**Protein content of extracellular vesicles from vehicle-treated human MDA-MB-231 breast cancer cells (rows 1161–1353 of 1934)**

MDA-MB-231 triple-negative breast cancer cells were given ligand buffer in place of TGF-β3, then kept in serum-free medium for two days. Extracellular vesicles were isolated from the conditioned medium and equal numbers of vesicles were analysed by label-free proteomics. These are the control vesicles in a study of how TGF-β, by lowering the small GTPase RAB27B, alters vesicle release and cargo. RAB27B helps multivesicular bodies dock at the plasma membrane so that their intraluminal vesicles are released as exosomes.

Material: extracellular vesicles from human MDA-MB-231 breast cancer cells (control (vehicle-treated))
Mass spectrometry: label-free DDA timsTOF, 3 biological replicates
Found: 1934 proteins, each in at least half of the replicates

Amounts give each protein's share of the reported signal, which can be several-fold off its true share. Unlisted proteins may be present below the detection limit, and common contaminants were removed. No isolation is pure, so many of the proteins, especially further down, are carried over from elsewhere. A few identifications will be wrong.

{"gene": "CIT", "protein": "Citron Rho-interacting kinase", "amount (ppm)": 71, "detected in": "3/3", "usual location": "cytoplasm"}
{"gene": "SGTA", "protein": "Small glutamine-rich tetratricopeptide repeat-containing protein alpha", "amount (ppm)": 71, "detected in": "3/3", "usual location": "cytoplasm and nucleus"}
{"gene": "TXNIP", "protein": "Thioredoxin-interacting protein", "amount (ppm)": 71, "detected in": "3/3", "usual location": "cytoplasm and nucleus"}
{"gene": "CSNK2A2", "protein": "Casein kinase II subunit alpha'", "amount (ppm)": 70, "detected in": "3/3", "usual location": "nucleus and cytoplasm"}
{"gene": "GNG5/GNG5B", "protein": "Guanine nucleotide-binding protein G(I)/G(S)/G(O) subunit gamma-5", "amount (ppm)": 70, "detected in": "3/3", "usual location": "cell membrane"}
{"gene": "DCTN2", "protein": "Dynactin subunit 2", "amount (ppm)": 70, "detected in": "3/3", "usual location": "cytoplasm and cytoskeleton"}
{"gene": "LYN", "protein": "Tyrosine-protein kinase Lyn", "amount (ppm)": 70, "detected in": "3/3", "usual location": "cell membrane and nucleus"}
{"gene": "PPP6C", "protein": "Serine/threonine-protein phosphatase 6 catalytic subunit", "amount (ppm)": 70, "detected in": "3/3", "usual location": "mitochondrion and cytoplasm"}
{"gene": "RAD23B", "protein": "UV excision repair protein RAD23 homolog B", "amount (ppm)": 70, "detected in": "3/3", "usual location": "nucleus and cytoplasm"}
{"gene": "LMNB1", "protein": "Lamin-B1", "amount (ppm)": 70, "detected in": "3/3", "usual location": "nucleus"}
{"gene": "AGTRAP/BRAF", "protein": "Type-1 angiotensin II receptor-associated protein", "amount (ppm)": 69, "detected in": "2/3", "usual location": "endoplasmic reticulum and Golgi"}
{"gene": "KARS1", "protein": "Lysine--tRNA ligase", "amount (ppm)": 69, "detected in": "3/3", "usual location": "cytoplasm and cytosol"}
{"gene": "STEAP3", "protein": "Metalloreductase STEAP3", "amount (ppm)": 69, "detected in": "3/3", "usual location": "endosome membrane"}
{"gene": "SERBP1", "protein": "SERPINE1 mRNA-binding protein 1", "amount (ppm)": 69, "detected in": "3/3", "usual location": "cytoplasm and nucleus"}
{"gene": "IDH1", "protein": "Isocitrate dehydrogenase [NADP] cytoplasmic", "amount (ppm)": 69, "detected in": "3/3", "usual location": "cytoplasm and cytosol"}
{"gene": "B4GALT5", "protein": "Beta-1,4-galactosyltransferase 5", "amount (ppm)": 69, "detected in": "3/3", "usual location": "Golgi"}
{"gene": "VPS29", "protein": "Vacuolar protein sorting-associated protein 29", "amount (ppm)": 69, "detected in": "3/3", "usual location": "cytoplasm and membrane"}
{"gene": "KHSRP", "protein": "Far upstream element-binding protein 2", "amount (ppm)": 69, "detected in": "3/3", "usual location": "nucleus and cytoplasm"}
{"gene": "LMAN2", "protein": "Vesicular integral-membrane protein VIP36", "amount (ppm)": 68, "detected in": "3/3", "usual location": "endoplasmic reticulum and Golgi"}
{"gene": "PDLIM7", "protein": "PDZ and LIM domain protein 7", "amount (ppm)": 68, "detected in": "3/3", "usual location": "cytoplasm and cytoskeleton"}
{"gene": "COPS2", "protein": "COP9 signalosome complex subunit 2", "amount (ppm)": 68, "detected in": "3/3", "usual location": "cytoplasm and nucleus"}
{"gene": "CHORDC1", "protein": "Cysteine and histidine-rich domain-containing protein 1", "amount (ppm)": 68, "detected in": "3/3", "usual location": ""}
{"gene": "UTRN", "protein": "Utrophin", "amount (ppm)": 68, "detected in": "3/3", "usual location": "postsynaptic cell membrane and cytoplasm"}
{"gene": "OGT", "protein": "UDP-N-acetylglucosamine--peptide N-acetylglucosaminyltransferase 110 kDa subunit", "amount (ppm)": 68, "detected in": "3/3", "usual location": "nucleus and cytoplasm"}
{"gene": "SMC3", "protein": "Structural maintenance of chromosomes protein 3", "amount (ppm)": 68, "detected in": "3/3", "usual location": "nucleus and chromosome"}
{"gene": "GLMN", "protein": "Glomulin", "amount (ppm)": 67, "detected in": "3/3", "usual location": ""}
{"gene": "TTYH3", "protein": "Protein tweety homolog 3", "amount (ppm)": 67, "detected in": "2/3", "usual location": "cell membrane"}
{"gene": "THOP1", "protein": "Thimet oligopeptidase", "amount (ppm)": 67, "detected in": "3/3", "usual location": "cytoplasm"}
{"gene": "TUBGCP3", "protein": "Gamma-tubulin complex component 3", "amount (ppm)": 67, "detected in": "3/3", "usual location": "cytoplasm and cytoskeleton"}
{"gene": "LOXL4", "protein": "Lysyl oxidase homolog 4", "amount (ppm)": 67, "detected in": "3/3", "usual location": "secreted and extracellular space"}
{"gene": "PARVA", "protein": "Alpha-parvin", "amount (ppm)": 67, "detected in": "3/3", "usual location": "cell junction and focal adhesion"}
{"gene": "NUMB", "protein": "Protein numb homolog", "amount (ppm)": 67, "detected in": "3/3", "usual location": "cell membrane and endosome membrane"}
{"gene": "INF2", "protein": "Inverted formin-2", "amount (ppm)": 66, "detected in": "3/3", "usual location": "cytoplasm and perinuclear region"}
{"gene": "ADSS2", "protein": "Adenylosuccinate synthetase isozyme 2", "amount (ppm)": 66, "detected in": "3/3", "usual location": "cytoplasm and mitochondrion"}
{"gene": "FH", "protein": "Fumarate hydratase, mitochondrial", "amount (ppm)": 66, "detected in": "3/3", "usual location": "mitochondrion and cytoplasm"}
{"gene": "CNNM3", "protein": "Metal transporter CNNM3", "amount (ppm)": 66, "detected in": "3/3", "usual location": "cell membrane"}
{"gene": "PRPS2/PRPS1", "protein": "Ribose-phosphate pyrophosphokinase 2", "amount (ppm)": 66, "detected in": "2/3", "usual location": ""}
{"gene": "TPP1", "protein": "Tripeptidyl-peptidase 1", "amount (ppm)": 66, "detected in": "3/3", "usual location": "lysosome and melanosome"}
{"gene": "COPS8", "protein": "COP9 signalosome complex subunit 8", "amount (ppm)": 66, "detected in": "3/3", "usual location": "cytoplasm and nucleus"}
{"gene": "STXBP1", "protein": "Syntaxin-binding protein 1", "amount (ppm)": 66, "detected in": "3/3", "usual location": "cytoplasm and cytosol"}
{"gene": "AHSA1", "protein": "Activator of 90 kDa heat shock protein ATPase homolog 1", "amount (ppm)": 66, "detected in": "2/3", "usual location": "cytoplasm and cytosol"}
{"gene": "VNN1", "protein": "Pantetheinase", "amount (ppm)": 66, "detected in": "3/3", "usual location": "cell membrane"}
{"gene": "DHCR24", "protein": "Delta(24)-sterol reductase", "amount (ppm)": 65, "detected in": "3/3", "usual location": "endoplasmic reticulum and Golgi"}
{"gene": "XPOT", "protein": "Exportin-T", "amount (ppm)": 65, "detected in": "2/3", "usual location": "nucleus and cytoplasm"}
{"gene": "RPL22", "protein": "Large ribosomal subunit protein eL22", "amount (ppm)": 65, "detected in": "3/3", "usual location": "cytoplasm"}
{"gene": "STAMBP", "protein": "STAM-binding protein", "amount (ppm)": 65, "detected in": "3/3", "usual location": "nucleus and membrane"}
{"gene": "ATP6V1E1/ATP6V1E2", "protein": "V-type proton ATPase subunit E 1", "amount (ppm)": 65, "detected in": "3/3", "usual location": "apical cell membrane and cytoplasmic vesicle"}
{"gene": "IDI1", "protein": "Isopentenyl-diphosphate Delta-isomerase 1", "amount (ppm)": 65, "detected in": "3/3", "usual location": "peroxisome"}
{"gene": "EIF3E", "protein": "Eukaryotic translation initiation factor 3 subunit E", "amount (ppm)": 65, "detected in": "3/3", "usual location": "cytoplasm and nucleus"}
{"gene": "KPNA4", "protein": "Importin subunit alpha-3", "amount (ppm)": 65, "detected in": "3/3", "usual location": "cytoplasm and nucleus"}
{"gene": "GMDS", "protein": "GDP-mannose 4,6 dehydratase", "amount (ppm)": 65, "detected in": "3/3", "usual location": ""}
{"gene": "GPHN", "protein": "Gephyrin", "amount (ppm)": 64, "detected in": "3/3", "usual location": "postsynaptic cell membrane and cell membrane"}
{"gene": "BTD", "protein": "Biotinidase", "amount (ppm)": 64, "detected in": "3/3", "usual location": "secreted and extracellular space"}
{"gene": "TPM1", "protein": "Tropomyosin alpha-1 chain", "amount (ppm)": 64, "detected in": "2/3", "usual location": ""}
{"gene": "NEDD8", "protein": "Ubiquitin-like protein NEDD8", "amount (ppm)": 64, "detected in": "3/3", "usual location": "nucleus"}
{"gene": "PTPN11", "protein": "Tyrosine-protein phosphatase non-receptor type 11", "amount (ppm)": 64, "detected in": "3/3", "usual location": "cytoplasm and nucleus"}
{"gene": "AMPD2", "protein": "AMP deaminase 2", "amount (ppm)": 64, "detected in": "3/3", "usual location": ""}
{"gene": "SRSF11", "protein": "Serine/arginine-rich splicing factor 11", "amount (ppm)": 64, "detected in": "3/3", "usual location": "nucleus"}
{"gene": "UBE2N/UBE2NL", "protein": "Ubiquitin-conjugating enzyme E2 N", "amount (ppm)": 64, "detected in": "3/3", "usual location": "nucleus and cytoplasm"}
{"gene": "TUFM", "protein": "Elongation factor Tu, mitochondrial", "amount (ppm)": 63, "detected in": "3/3", "usual location": "mitochondrion"}
{"gene": "SPRY2", "protein": "Protein sprouty homolog 2", "amount (ppm)": 63, "detected in": "3/3", "usual location": "cytoplasm and cytoskeleton"}
{"gene": "NPTN", "protein": "Neuroplastin", "amount (ppm)": 63, "detected in": "3/3", "usual location": "cell membrane and postsynaptic density"}
{"gene": "ATP1A2", "protein": "Sodium/potassium-transporting ATPase subunit alpha-2", "amount (ppm)": 63, "detected in": "2/3", "usual location": "membrane and cell membrane"}
{"gene": "AK1", "protein": "Adenylate kinase isoenzyme 1", "amount (ppm)": 63, "detected in": "3/3", "usual location": "cytoplasm"}
{"gene": "PSMD14", "protein": "26S proteasome non-ATPase regulatory subunit 14", "amount (ppm)": 63, "detected in": "2/3", "usual location": ""}
{"gene": "MCM5", "protein": "DNA replication licensing factor MCM5", "amount (ppm)": 63, "detected in": "3/3", "usual location": "nucleus and chromosome"}
{"gene": "CPVL", "protein": "Probable serine carboxypeptidase CPVL", "amount (ppm)": 63, "detected in": "3/3", "usual location": ""}
{"gene": "AP2A2", "protein": "AP-2 complex subunit alpha-2", "amount (ppm)": 62, "detected in": "3/3", "usual location": "cell membrane and membrane"}
{"gene": "AKR7A2/AKR7L", "protein": "Aflatoxin B1 aldehyde reductase member 2", "amount (ppm)": 62, "detected in": "3/3", "usual location": "mitochondrion and Golgi"}
{"gene": "DDX6", "protein": "Probable ATP-dependent RNA helicase DDX6", "amount (ppm)": 62, "detected in": "3/3", "usual location": "cytoplasm and p-body"}
{"gene": "GBE1", "protein": "1,4-alpha-glucan-branching enzyme", "amount (ppm)": 62, "detected in": "2/3", "usual location": ""}
{"gene": "FDPS", "protein": "Farnesyl pyrophosphate synthase", "amount (ppm)": 62, "detected in": "3/3", "usual location": "cytoplasm"}
{"gene": "BAG3", "protein": "BAG family molecular chaperone regulator 3", "amount (ppm)": 62, "detected in": "3/3", "usual location": "nucleus and cytoplasm"}
{"gene": "HAT1", "protein": "Histone acetyltransferase type B catalytic subunit", "amount (ppm)": 62, "detected in": "3/3", "usual location": "nucleus and mitochondrion"}
{"gene": "LTBP3", "protein": "Latent-transforming growth factor beta-binding protein 3", "amount (ppm)": 61, "detected in": "3/3", "usual location": "secreted and extracellular space"}
{"gene": "HNRNPDL", "protein": "Heterogeneous nuclear ribonucleoprotein D-like", "amount (ppm)": 61, "detected in": "3/3", "usual location": "nucleus and cytoplasm"}
{"gene": "IL6ST", "protein": "Interleukin-6 receptor subunit beta", "amount (ppm)": 61, "detected in": "3/3", "usual location": "cell membrane and secreted"}
{"gene": "RALY", "protein": "RNA-binding protein Raly", "amount (ppm)": 61, "detected in": "2/3", "usual location": "nucleus"}
{"gene": "NMT1", "protein": "Glycylpeptide N-tetradecanoyltransferase 1", "amount (ppm)": 61, "detected in": "3/3", "usual location": "cytoplasm and cytosol"}
{"gene": "EPHB2/EPHB1", "protein": "Ephrin type-B receptor 2", "amount (ppm)": 61, "detected in": "3/3", "usual location": "cell membrane and cell projection"}
{"gene": "B4GALT1", "protein": "Beta-1,4-galactosyltransferase 1", "amount (ppm)": 61, "detected in": "3/3", "usual location": "Golgi and cell membrane"}
{"gene": "EIF4E", "protein": "Eukaryotic translation initiation factor 4E", "amount (ppm)": 61, "detected in": "2/3", "usual location": "cytoplasm and p-body"}
{"gene": "SRI", "protein": "Sorcin", "amount (ppm)": 61, "detected in": "3/3", "usual location": "cytoplasm and sarcoplasmic reticulum membrane"}
{"gene": "LRP10", "protein": "Low-density lipoprotein receptor-related protein 10", "amount (ppm)": 61, "detected in": "2/3", "usual location": "membrane and coated pit"}
{"gene": "TXNDC17", "protein": "Thioredoxin domain-containing protein 17", "amount (ppm)": 61, "detected in": "2/3", "usual location": "cytoplasm"}
{"gene": "CALCOCO2", "protein": "Calcium-binding and coiled-coil domain-containing protein 2", "amount (ppm)": 60, "detected in": "3/3", "usual location": "cytoplasm and perinuclear region"}
{"gene": "NSFL1C", "protein": "NSFL1 cofactor p47", "amount (ppm)": 60, "detected in": "3/3", "usual location": "nucleus and Golgi"}
{"gene": "EIF5B", "protein": "Eukaryotic translation initiation factor 5B", "amount (ppm)": 60, "detected in": "2/3", "usual location": "cytoplasm"}
{"gene": "CHMP3", "protein": "Charged multivesicular body protein 3", "amount (ppm)": 60, "detected in": "3/3", "usual location": "cytoplasm and cytosol"}
{"gene": "AIDA", "protein": "Axin interactor, dorsalization-associated protein", "amount (ppm)": 60, "detected in": "3/3", "usual location": ""}
{"gene": "APCS", "protein": "Serum amyloid P-component", "amount (ppm)": 60, "detected in": "3/3", "usual location": "secreted"}
{"gene": "DYNC1LI1", "protein": "Cytoplasmic dynein 1 light intermediate chain 1", "amount (ppm)": 59, "detected in": "3/3", "usual location": "cytoplasm and chromosome"}
{"gene": "ATP2C1", "protein": "Calcium-transporting ATPase type 2C member 1", "amount (ppm)": 59, "detected in": "3/3", "usual location": "Golgi"}
{"gene": "HSPE1", "protein": "10 kDa heat shock protein, mitochondrial", "amount (ppm)": 59, "detected in": "3/3", "usual location": "mitochondrion"}
{"gene": "LRRC8A", "protein": "Volume-regulated anion channel subunit LRRC8A", "amount (ppm)": 59, "detected in": "3/3", "usual location": "cell membrane and lysosome"}
{"gene": "KPNA6/KPNA5", "protein": "Importin subunit alpha-7", "amount (ppm)": 59, "detected in": "3/3", "usual location": ""}
{"gene": "I1SRC5", "protein": "UBE2L3/KRAS fusion protein", "amount (ppm)": 59, "detected in": "3/3", "usual location": ""}
{"gene": "RIC8A", "protein": "Chaperone Ric-8A", "amount (ppm)": 59, "detected in": "3/3", "usual location": "cytoplasm and cell cortex"}
{"gene": "EFR3A", "protein": "Protein EFR3 homolog A", "amount (ppm)": 58, "detected in": "3/3", "usual location": "cell membrane and cytoplasm"}
{"gene": "RCC2", "protein": "Protein RCC2", "amount (ppm)": 58, "detected in": "3/3", "usual location": "nucleus and nucleolus"}
{"gene": "PLXNA2", "protein": "Plexin-A2", "amount (ppm)": 58, "detected in": "3/3", "usual location": "cell membrane"}
{"gene": "TAX1BP1", "protein": "Tax1-binding protein 1", "amount (ppm)": 58, "detected in": "2/3", "usual location": "cytoplasm and mitochondrion"}
{"gene": "EWSR1", "protein": "RNA-binding protein EWS", "amount (ppm)": 58, "detected in": "3/3", "usual location": "nucleus and cytoplasm"}
{"gene": "PFKM", "protein": "ATP-dependent 6-phosphofructokinase, muscle type", "amount (ppm)": 58, "detected in": "2/3", "usual location": "cytoplasm"}
{"gene": "ADGRG1", "protein": "Adhesion G-protein coupled receptor G1", "amount (ppm)": 58, "detected in": "3/3", "usual location": "cell membrane and secreted"}
{"gene": "ETF1", "protein": "Eukaryotic peptide chain release factor subunit 1", "amount (ppm)": 58, "detected in": "3/3", "usual location": "cytoplasm"}
{"gene": "HSPA4L", "protein": "Heat shock 70 kDa protein 4L", "amount (ppm)": 58, "detected in": "3/3", "usual location": "cytoplasm and nucleus"}
{"gene": "SCAMP4", "protein": "Secretory carrier-associated membrane protein 4", "amount (ppm)": 58, "detected in": "2/3", "usual location": "membrane"}
{"gene": "TOLLIP", "protein": "Toll-interacting protein", "amount (ppm)": 58, "detected in": "3/3", "usual location": "cytoplasm and endosome"}
{"gene": "PRKAR2A", "protein": "cAMP-dependent protein kinase type II-alpha regulatory subunit", "amount (ppm)": 58, "detected in": "3/3", "usual location": "cytoplasm and cell membrane"}
{"gene": "CSDE1", "protein": "Cold shock domain-containing protein E1", "amount (ppm)": 58, "detected in": "2/3", "usual location": "cytoplasm and stress granule"}
{"gene": "SLC39A10", "protein": "Zinc transporter ZIP10", "amount (ppm)": 57, "detected in": "3/3", "usual location": "cell membrane and apical cell membrane"}
{"gene": "TMPO", "protein": "Lamina-associated polypeptide 2, isoform alpha", "amount (ppm)": 57, "detected in": "3/3", "usual location": "nucleus and chromosome"}
{"gene": "SPRY4", "protein": "Protein sprouty homolog 4", "amount (ppm)": 57, "detected in": "3/3", "usual location": "cytoplasm and cell projection"}
{"gene": "TMED10", "protein": "Transmembrane emp24 domain-containing protein 10", "amount (ppm)": 57, "detected in": "2/3", "usual location": "endoplasmic reticulum and Golgi"}
{"gene": "SNRPD1", "protein": "Small nuclear ribonucleoprotein Sm D1", "amount (ppm)": 57, "detected in": "3/3", "usual location": "cytoplasm and cytosol"}
{"gene": "NSF", "protein": "Vesicle-fusing ATPase", "amount (ppm)": 57, "detected in": "3/3", "usual location": "cytoplasm"}
{"gene": "PPME1", "protein": "Protein phosphatase methylesterase 1", "amount (ppm)": 57, "detected in": "3/3", "usual location": ""}
{"gene": "PGM2", "protein": "Phosphopentomutase", "amount (ppm)": 57, "detected in": "3/3", "usual location": "cytoplasm and cytosol"}
{"gene": "CDC23", "protein": "Cell division cycle protein 23 homolog", "amount (ppm)": 57, "detected in": "3/3", "usual location": ""}
{"gene": "TBCE", "protein": "Tubulin-specific chaperone E", "amount (ppm)": 57, "detected in": "3/3", "usual location": "cytoplasm and cytoskeleton"}
{"gene": "CTPS1", "protein": "CTP synthase 1", "amount (ppm)": 57, "detected in": "3/3", "usual location": "cytoplasm and cytosol"}
{"gene": "EDC4", "protein": "Enhancer of mRNA-decapping protein 4", "amount (ppm)": 56, "detected in": "3/3", "usual location": "cytoplasm and p-body"}
{"gene": "STAT1", "protein": "Signal transducer and activator of transcription 1-alpha/beta", "amount (ppm)": 56, "detected in": "3/3", "usual location": "cytoplasm and nucleus"}
{"gene": "HSPA13", "protein": "Heat shock 70 kDa protein 13", "amount (ppm)": 56, "detected in": "3/3", "usual location": "microsome and endoplasmic reticulum"}
{"gene": "EIF3K", "protein": "Eukaryotic translation initiation factor 3 subunit K", "amount (ppm)": 56, "detected in": "3/3", "usual location": "nucleus and cytoplasm"}
{"gene": "AIMP1", "protein": "Aminoacyl tRNA synthase complex-interacting multifunctional protein 1", "amount (ppm)": 56, "detected in": "3/3", "usual location": "nucleus and cytoplasm"}
{"gene": "TOM1", "protein": "Target of Myb1 membrane trafficking protein", "amount (ppm)": 55, "detected in": "3/3", "usual location": "cytoplasm and endosome membrane"}
{"gene": "GET3", "protein": "ATPase GET3", "amount (ppm)": 55, "detected in": "3/3", "usual location": "cytoplasm and endoplasmic reticulum"}
{"gene": "TWSG1", "protein": "Twisted gastrulation protein homolog 1", "amount (ppm)": 55, "detected in": "3/3", "usual location": "secreted"}
{"gene": "EIF4A3", "protein": "Eukaryotic initiation factor 4A-III", "amount (ppm)": 55, "detected in": "3/3", "usual location": "nucleus and cytoplasm"}
{"gene": "PFDN6", "protein": "Prefoldin subunit 6", "amount (ppm)": 55, "detected in": "2/3", "usual location": ""}
{"gene": "DAG1", "protein": "Dystroglycan 1", "amount (ppm)": 55, "detected in": "3/3", "usual location": "secreted and extracellular space"}
{"gene": "TUBB4A", "protein": "Tubulin beta-4A chain", "amount (ppm)": 55, "detected in": "3/3", "usual location": "cytoplasm and cytoskeleton"}
{"gene": "CLDND1", "protein": "Claudin domain-containing protein 1", "amount (ppm)": 55, "detected in": "3/3", "usual location": "cell junction and tight junction"}
{"gene": "SRP14", "protein": "Signal recognition particle 14 kDa protein", "amount (ppm)": 55, "detected in": "3/3", "usual location": "cytoplasm"}
{"gene": "GFUS", "protein": "GDP-L-fucose synthase", "amount (ppm)": 55, "detected in": "2/3", "usual location": ""}
{"gene": "RPS21", "protein": "Small ribosomal subunit protein eS21", "amount (ppm)": 55, "detected in": "2/3", "usual location": "cytoplasm and cytosol"}
{"gene": "CAB39", "protein": "Calcium-binding protein 39", "amount (ppm)": 54, "detected in": "3/3", "usual location": "cytoplasm"}
{"gene": "ALDH7A1", "protein": "Alpha-aminoadipic semialdehyde dehydrogenase", "amount (ppm)": 54, "detected in": "3/3", "usual location": "cytoplasm and cytosol"}
{"gene": "AGL", "protein": "Glycogen debranching enzyme", "amount (ppm)": 54, "detected in": "2/3", "usual location": "cytoplasm"}
{"gene": "TOR3A", "protein": "Torsin-3A", "amount (ppm)": 54, "detected in": "2/3", "usual location": "cytoplasm and endoplasmic reticulum"}
{"gene": "NRDC", "protein": "Nardilysin", "amount (ppm)": 54, "detected in": "3/3", "usual location": "mitochondrion and cell projection"}
{"gene": "IGFBP7", "protein": "Insulin-like growth factor-binding protein 7", "amount (ppm)": 54, "detected in": "2/3", "usual location": "secreted"}
{"gene": "STK10", "protein": "Serine/threonine-protein kinase 10", "amount (ppm)": 53, "detected in": "3/3", "usual location": "cell membrane"}
{"gene": "XPNPEP1", "protein": "Xaa-Pro aminopeptidase 1", "amount (ppm)": 53, "detected in": "3/3", "usual location": "cytoplasm and cytosol"}
{"gene": "DDX1", "protein": "ATP-dependent RNA helicase DDX1", "amount (ppm)": 53, "detected in": "3/3", "usual location": "nucleus and cytoplasm"}
{"gene": "P3H2", "protein": "Prolyl 3-hydroxylase 2", "amount (ppm)": 53, "detected in": "3/3", "usual location": "endoplasmic reticulum and sarcoplasmic reticulum"}
{"gene": "TUBGCP2", "protein": "Gamma-tubulin complex component 2", "amount (ppm)": 53, "detected in": "3/3", "usual location": "cytoplasm and cytoskeleton"}
{"gene": "RASA2", "protein": "Ras GTPase-activating protein 2", "amount (ppm)": 53, "detected in": "2/3", "usual location": "cytoplasm and perinuclear region"}
{"gene": "PARP4", "protein": "Protein mono-ADP-ribosyltransferase PARP4", "amount (ppm)": 53, "detected in": "3/3", "usual location": "cytoplasm and nucleus"}
{"gene": "CMPK1", "protein": "UMP-CMP kinase", "amount (ppm)": 53, "detected in": "3/3", "usual location": "nucleus and cytoplasm"}
{"gene": "NUCB1", "protein": "Nucleobindin-1", "amount (ppm)": 53, "detected in": "3/3", "usual location": "Golgi and cytoplasm"}
{"gene": "THBD", "protein": "Thrombomodulin", "amount (ppm)": 53, "detected in": "3/3", "usual location": "membrane"}
{"gene": "GSTM3", "protein": "Glutathione S-transferase Mu 3", "amount (ppm)": 53, "detected in": "3/3", "usual location": "cytoplasm"}
{"gene": "ACVR1", "protein": "Activin receptor type-1", "amount (ppm)": 53, "detected in": "3/3", "usual location": "membrane"}
{"gene": "MPST", "protein": "3-mercaptopyruvate sulfurtransferase", "amount (ppm)": 53, "detected in": "3/3", "usual location": "cytoplasm and mitochondrion"}
{"gene": "NUP205", "protein": "Nuclear pore complex protein Nup205", "amount (ppm)": 52, "detected in": "3/3", "usual location": "nucleus and nuclear pore complex"}
{"gene": "CRKL", "protein": "Crk-like protein", "amount (ppm)": 52, "detected in": "3/3", "usual location": ""}
{"gene": "RAB9A", "protein": "Ras-related protein Rab-9A", "amount (ppm)": 52, "detected in": "3/3", "usual location": "cell membrane and endoplasmic reticulum"}
{"gene": "MAN2B2", "protein": "Epididymis-specific alpha-mannosidase", "amount (ppm)": 52, "detected in": "3/3", "usual location": "secreted"}
{"gene": "HNRNPL", "protein": "Heterogeneous nuclear ribonucleoprotein L", "amount (ppm)": 52, "detected in": "2/3", "usual location": "nucleus and nucleoplasm"}
{"gene": "GRB2", "protein": "Growth factor receptor-bound protein 2", "amount (ppm)": 52, "detected in": "3/3", "usual location": "nucleus and cytoplasm"}
{"gene": "GNPDA1", "protein": "Glucosamine-6-phosphate deaminase 1", "amount (ppm)": 52, "detected in": "3/3", "usual location": "cytoplasm"}
{"gene": "NELL2", "protein": "Protein kinase C-binding protein NELL2", "amount (ppm)": 52, "detected in": "2/3", "usual location": "secreted"}
{"gene": "UPF1", "protein": "Regulator of nonsense transcripts 1", "amount (ppm)": 52, "detected in": "3/3", "usual location": "cytoplasm and p-body"}
{"gene": "SMS", "protein": "Spermine synthase", "amount (ppm)": 52, "detected in": "3/3", "usual location": ""}
{"gene": "HARS1", "protein": "Histidine--tRNA ligase, cytoplasmic", "amount (ppm)": 51, "detected in": "3/3", "usual location": "cytoplasm"}
{"gene": "ARL3", "protein": "ADP-ribosylation factor-like protein 3", "amount (ppm)": 51, "detected in": "3/3", "usual location": "Golgi and cytoplasm"}
{"gene": "STAMBPL1", "protein": "AMSH-like protease", "amount (ppm)": 51, "detected in": "2/3", "usual location": ""}
{"gene": "SRM", "protein": "Spermidine synthase", "amount (ppm)": 51, "detected in": "2/3", "usual location": ""}
{"gene": "AP3B1", "protein": "AP-3 complex subunit beta-1", "amount (ppm)": 51, "detected in": "3/3", "usual location": "cytoplasmic vesicle and clathrin-coated vesicle membrane"}
{"gene": "MAPK1", "protein": "Mitogen-activated protein kinase 1", "amount (ppm)": 51, "detected in": "3/3", "usual location": "cytoplasm and cytoskeleton"}
{"gene": "NUDT5", "protein": "ADP-sugar pyrophosphatase", "amount (ppm)": 51, "detected in": "3/3", "usual location": "nucleus"}
{"gene": "TXNRD1", "protein": "Thioredoxin-disulfide reductase", "amount (ppm)": 51, "detected in": "3/3", "usual location": ""}
{"gene": "AP1S1", "protein": "AP-1 complex subunit sigma-1A", "amount (ppm)": 51, "detected in": "3/3", "usual location": "Golgi and cytoplasmic vesicle membrane"}
{"gene": "ACACA", "protein": "Acetyl-CoA carboxylase 1", "amount (ppm)": 51, "detected in": "3/3", "usual location": "cytoplasm and cytosol"}
{"gene": "HDAC1/HDAC2", "protein": "Histone deacetylase 1", "amount (ppm)": 51, "detected in": "2/3", "usual location": "nucleus"}
{"gene": "SHCBP1", "protein": "SHC SH2 domain-binding protein 1", "amount (ppm)": 51, "detected in": "3/3", "usual location": "midbody and cytoplasm"}
{"gene": "PALS2", "protein": "Protein PALS2", "amount (ppm)": 51, "detected in": "3/3", "usual location": "membrane"}
{"gene": "KPNA1", "protein": "Importin subunit alpha-5", "amount (ppm)": 51, "detected in": "3/3", "usual location": "cytoplasm and nucleus"}
{"gene": "NCAPG", "protein": "Condensin complex subunit 3", "amount (ppm)": 51, "detected in": "3/3", "usual location": "nucleus and cytoplasm"}
{"gene": "ACP1", "protein": "Low molecular weight phosphotyrosine protein phosphatase", "amount (ppm)": 50, "detected in": "3/3", "usual location": "cytoplasm"}
{"gene": "NSDHL", "protein": "Sterol-4-alpha-carboxylate 3-dehydrogenase, decarboxylating", "amount (ppm)": 50, "detected in": "3/3", "usual location": "endoplasmic reticulum and lipid droplet"}
{"gene": "ENPP1", "protein": "Ectonucleotide pyrophosphatase/phosphodiesterase family member 1", "amount (ppm)": 50, "detected in": "3/3", "usual location": "cell membrane and basolateral cell membrane"}
{"gene": "GSS", "protein": "Glutathione synthetase", "amount (ppm)": 50, "detected in": "3/3", "usual location": ""}
{"gene": "EFHD2", "protein": "EF-hand domain-containing protein D2", "amount (ppm)": 50, "detected in": "3/3", "usual location": "membrane raft"}
{"gene": "OTUB1", "protein": "Ubiquitin thioesterase OTUB1", "amount (ppm)": 50, "detected in": "2/3", "usual location": "cytoplasm"}
{"gene": "CBX3/CBX1", "protein": "Chromobox protein homolog 3", "amount (ppm)": 50, "detected in": "2/3", "usual location": "nucleus"}
{"gene": "GSTM4/GSTM1", "protein": "Glutathione S-transferase Mu 4", "amount (ppm)": 50, "detected in": "3/3", "usual location": "cytoplasm"}
{"gene": "IPO4", "protein": "Importin-4", "amount (ppm)": 50, "detected in": "3/3", "usual location": "cytoplasm and nucleus"}
{"gene": "SPAG9", "protein": "C-Jun-amino-terminal kinase-interacting protein 4", "amount (ppm)": 50, "detected in": "3/3", "usual location": "cytoplasm and perinuclear region"}
{"gene": "HEBP1", "protein": "Heme-binding protein 1", "amount (ppm)": 50, "detected in": "3/3", "usual location": "cytoplasm"}